Title: Sus scrofa NADH-cytochrome b5 reductase 3 (CYB5R3)

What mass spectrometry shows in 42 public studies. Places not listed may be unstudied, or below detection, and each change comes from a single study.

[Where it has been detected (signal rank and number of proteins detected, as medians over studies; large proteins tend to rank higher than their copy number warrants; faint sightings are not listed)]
bladder urothelium — rank 24 of 490 (1 study)
anterior pituitary cells — rank 150 of 6400 (1 study)
artery — rank 97 of 2100 (1 study)
lung — rank 220 of 4200 (2 studies, 96 to 340)
left atrium — rank 290 of 5200 (1 study)
right ventricle — rank 300 of 5000 (1 study)
lung upper lobe — rank 230 of 2900 (1 study)
lung lower lobe — rank 250 of 3200 (1 study)
lung — rank 240 of 2800 (2 studies, 100 to 370)
longissimus dorsi muscle — rank 340 of 5100 (1 study)
glomerulus — rank 190 of 1400 (1 study)
left ventricle — rank 380 of 5000 (1 study)
right atrium — rank 400 of 5200 (1 study)
pancreatic ductal organoids — rank 520 of 8300 (1 study)
granulosa cells — rank 350 of 3700 (2 studies, 120 to 590)
stomach pylorus — rank 330 of 3000 (1 study)
articular cartilage — rank 140 of 520 (1 study)
liver — rank 380 of 3700 (2 studies, 180 to 580)
heart — rank 330 of 2400 (1 study)
proximal colon — rank 420 of 3500 (1 study)
pituitary gland — rank 600 of 6400 (1 study)
breast — rank 350 of 2200 (1 study)
endometrium — rank 560 of 5100 (1 study)
caudate nucleus — rank 580 of 5100 (1 study)
kidney — rank 480 of 3300 (1 study)
duodenum — rank 500 of 3500 (1 study)
heart — rank 320 of 1400 (1 study)
distal colon — rank 520 of 3200 (1 study)
sperm — rank 390 of 1700 (1 study)
heart left ventricle — rank 470 of 2400 (2 studies, 420 to 530)
stomach fundus — rank 470 of 2400 (1 study)
cecum — rank 590 of 3500 (1 study)
retina — rank 250 of 630 (2 studies, 210 to 290)
small intestine submucosa — rank 370 of 1300 (1 study)
vocal fold — rank 450 of 1600 (1 study)
airway leukocytes — rank 620 of 2400 (1 study)
cerebral cortex — rank 860 of 4600 (1 study)
fermented sausage (Sus scrofa with Lactococcus lactis) — rank 560 of 1900 (1 study)
sperm — rank 560 of 1800 (1 study)
pancreas — rank 1200 of 6500 (2 studies, 1100 to 1200)
jejunum — rank 560 of 1300 (1 study)
jejunum (Sus scrofa domesticus with Porcine epidemic diarrhea virus) — rank 580 of 1300 (1 study)
ileum — rank 1000 of 3300 (1 study)
jejunum — rank 1200 of 3500 (1 study)
peripheral blood mononuclear cells — rank 1100 of 2800 (1 study)
IPEC-J2 cells — rank 1000 of 2000 (1 study)
skeletal muscle — rank 1100 of 1900 (2 studies, 440 to 1700)
IPEC-J2 cells (Sus scrofa with Salmonella enterica) — rank 1300 of 2100 (1 study)

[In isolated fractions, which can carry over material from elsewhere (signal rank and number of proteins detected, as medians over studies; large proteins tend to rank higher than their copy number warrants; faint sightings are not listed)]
liver, microsomes — rank 40 of 1000 (2 studies, 39 to 40)
gastric parietal cells, tubulovesicles — rank 72 of 2400 (1 study)
artery, decellularized extracellular matrix — rank 86 of 2400 (1 study)
gastric parietal cells, stimulation-associated vesicles — rank 110 of 2400 (1 study)
breast, decellularized extracellular matrix — rank 250 of 1300 (1 study)
liver, microsomes — rank 330 of 1600 (1 study)

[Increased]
Duchenne muscular dystrophy model (DMD exon 52 deletion) vs wild type [skeletal muscle (tibialis cranialis) of 3.5-month-old pigs]: 4.9x (n=3)

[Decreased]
postnatal day 28 vs adult [liver microsomes of Göttingen minipigs]: 1.9x (n=4)
postnatal day 7 vs adult [liver microsomes of Göttingen minipigs]: 3.1x (n=4)
postnatal day 3 vs adult [liver microsomes of Göttingen minipigs]: 3.5x (n=4)
postnatal day 1 vs adult [liver microsomes of Göttingen minipigs]: 3.2x (n=4)
gestational day 108 vs adult [liver microsomes of Göttingen minipigs]: 2.9x (n=4)